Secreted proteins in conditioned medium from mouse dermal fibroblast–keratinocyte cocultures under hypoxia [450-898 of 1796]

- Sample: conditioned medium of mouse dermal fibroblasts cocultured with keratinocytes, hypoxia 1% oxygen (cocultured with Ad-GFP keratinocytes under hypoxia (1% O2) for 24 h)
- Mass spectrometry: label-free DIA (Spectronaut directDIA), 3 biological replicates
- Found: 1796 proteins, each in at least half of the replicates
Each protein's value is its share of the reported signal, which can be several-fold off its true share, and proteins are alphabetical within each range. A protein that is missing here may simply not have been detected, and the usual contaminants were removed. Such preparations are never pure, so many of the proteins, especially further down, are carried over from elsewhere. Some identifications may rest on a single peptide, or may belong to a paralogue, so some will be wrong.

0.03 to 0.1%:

- Anxa8
- Atp1a1
- Cct2
- Cct7
- Cndp2
- Crip1
- Cttn
- Defb1
- Erp29
- Got1
- Grem2
- Hnrnpa1
- Hnrnpk
- Itgbl1
- Masp1
- Mmp13
- Myl6
- Olfml3
- Prdx4
- Pros1
- Ptms
- Rpl29
- Rpl7
- Rps29
- Rps3a
- Septin11
- Septin2
- Septin9
- Stip1
- Tinagl1
- Tnfrsf11b
- Uba1
- Ufm1

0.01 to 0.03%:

- Abce1
- Acly
- Acot2
- Acot7
- Acp1
- Actbl2
- Actr1b
- Adam10
- Adamts12
- Adamts2
- Adamts5
- Adh5
- Adm
- Adrm1
- Adss2
- Ahcy
- Ahsa1
- Aifm1
- Aimp1
- Ak1
- Akr1b1
- Alyref
- Anp32a
- Anp32b
- Anxa11
- Anxa4
- Anxa6
- Anxa7
- Ap1b1
- Ap2b1
- Ap2m1
- Apex1
- Arcn1
- Arf4
- Arg1
- Arpin
- Arpp19
- Asah1
- Asns
- Aspn
- Atic
- Atox1
- Atp6v1a
- Atp6v1b2
- Axl
- B4galt1
- Bag3
- Bcat1
- Blmh
- Blvrb
- Bsg
- Bub3
- Bzw1
- C1qtnf1
- Cacybp
- Canx
- Capn2
- Capns1
- Caprin1
- Capza2
- Cast
- Cavin1
- Cbx3
- Ccn4
- Cct5
- Cd248
- Cd81
- Cd9
- Cdc42
- Cdh11
- Cdh3
- Ces2e
- Cfl2
- Chordc1
- Cilp
- Ckap4
- Ckb
- Clec11a
- Cmpk1
- Cnn1
- Cnn3
- Col11a1
- Col15a1
- Col16a1
- Col8a1
- Copa
- Copb1
- Copb2
- Copg1
- Coro1c
- Cotl1
- Cox6b1
- Cp
- Cpq
- Crip2
- Crispld2
- Crk
- Cspg4
- Cthrc1
- Ctsk
- Cxcl2
- Cxcl3
- Cycs
- Dctn2
- Ddb1
- Denr
- Dld
- Dnase1l3
- Dpt
- Dpysl3
- Dync1h1
- Edf1
- Efemp1
- Egfr
- Ehd1
- Eif2s2
- Eif3b
- Eif3c
- Eif3e
- Eif3g
- Eif3i
- Eif3j1/Eif3j2
- Eif3l
- Eif4b
- Eif4e
- Emilin2
- Endou
- Epb41l3
- Epdr1
- Eprs1
- Erh
- Ero1a
- Erp44
- Etf1
- Ewsr1
- Ext1
- Ext2
- Ezr
- Fah
- Fasn
- Fat3
- Fdps
- Fh
- Fkbp2
- Fkbp3
- Fkbp4
- Fkbp7
- Flrt2
- Fth1
- Fubp1
- G3bp1
- Galk1
- Galnt2
- Gars1
- Gart
- Gas6
- Gdi1
- Ggh
- Glrx
- Glud1
- Gm2a
- Gnai2
- Gpc1
- Gpx7
- Gsr
- Gstm1
- Gstp1
- Gusb
- H1-4
- H1-5
- H2-K1
- Hadh
- Hars1
- Hexa
- Hint1
- Hmga1
- Hmgb2
- Hmgcs1
- Hnrnpa3
- Hnrnpd
- Hnrnpf
- Hnrnph1
- Hnrnpu
- Hprt1
- Hspa1b/Hspa1a
- Hspa9
- Hsph1
- Hyou1
- Idh1
- Idi1
- Ifnar2
- Igfbp4
- Igsf8
- Impa1
- Ins1
- Ipo5
- Iqgap1
- Itga11
- Itga5
- Kars1
- Kif5b
- Klkb1/F11
- Lama2
- Lamp1
- Lamtor3
- Lap3
- Lgmn
- Lipg
- Lrp1
- Lrrc15
- Lsr
- Lta4h
- Ltbp1
- Lum
- Lxn
- Man1a1
- Man2b1
- Man2b2
- Map1lc3b
- Mapk1
- Mapre1
- Mcam
- Me1
- Mmp10
- Mmp8
- Mrc2
- Mvp
- Myadm
- Myl9
- Naca
- Naga
- Nagk
- Nap1l1
- Nap1l4
- Nbl1
- Ncam1
- Niban2
- Nmt1
- Nono
- Npepps
- Nrp2
- Nsfl1c
- Nudc
- Oaf
- Oat
- Olfml2b
- Otub1
- P3h1
- Pafah1b1
- Pafah1b2
- Pak2
- Palld
- Pam
- Parva
- Pdcd6ip
- Pdgfrl
- Pdlim7
- Pgf
- Pgm1
- Pgm2
- Phgdh
- Picalm
- Pitpna
- Pitpnb
- Pla2g7
- Plau
- Pld3
- Plod2
- Plxdc2
- Ppa1
- Ppil1
- Ppp1ca
- Ppp1cc
- Ppp1r12a
- Ppp1r14a
- Ppp2ca
- Ppp2r1a
- Prdx3
- Prep
- Prl2c2/Prl2c3
- Prmt1
- Prnp
- Prss27
- Psapl1
- Psat1
- Psmb8
- Psmd1
- Psmd13
- Psmd14
- Psmd2
- Psmd8
- Psme1
- Psph
- Ptbp1
- Ptges3
- Pthlh
- Ptpn11
- Pygb
- Testin-2 (Q80UB0)
- Rab2a
- Rab7a
- Rad23b
- Ranbp1
- Rap1b
- Rarres2
- Rars1
- Rbbp4
- Rbmxl1
- Rexo2
- Rnpep
- Rpl13a
- Rpl17
- Rpl19
- Rpl21
- Rpl22
- Rpl23
- Rpl24
- Rpl27a
- Rpl28
- Rpl3
- Rpl34
- Rpl36a
- Rpl4
- Rpl5
- Rpl6
- Rpl7a
- Rpl8
- Rplp2
- Rps10
- Rps13
- Rps14
- Rps18
- Rps19
- Rps20
- Rps23
- Rps26
- Rps27l
- Rps4x
- Rps5
- Rps7
- Rps8
- Rras
- Rrbp1
- Rtn3
- Ruvbl1
- S100a10
- S100a11
- Sae1
- Sars1
- Scp2
- Sdc4
- Sdcbp
- Sdf4
- Sec23a
- Sec23b
- Sec31a
- Sema3c
- Sema3f
- Serbp1
- Serf1/Serf2
- Serpina3n
- Serpinb5
- Sfpq
- Sh3bgrl
- Slc3a2
- Slit2
- Smpdl3a
- Snd1
- Snrpb/Snrpn
- Snrpd1
- Snrpd2
- Snrpd3
- Snrpe
- Snx12
- Sod2
- Sod3
- Sparcl1
- Spon1
- Sptbn1
- Sri
- Srm
- Srpx
- Srsf1
- Srsf2
- Ssr1
- St13
- St14
- Stc2
- Stfa3
- Stmn1
- Syncrip
- Tars1
- Tgfb2
- Tgfbr3
- Tma7
- Tmpo
- Tmsb10
- Tmsb4x
- Tpp1
- Tsn
- Twf1
- Txndc12
- Txndc17
- Txnl1
- Uba2
- Ube2i
- Ube2k
- Ugp2
- Usp14
- Usp5
- Vasn
- Vegfa
- Vps35
- Wfdc18
- Xpnpep1
- Yars1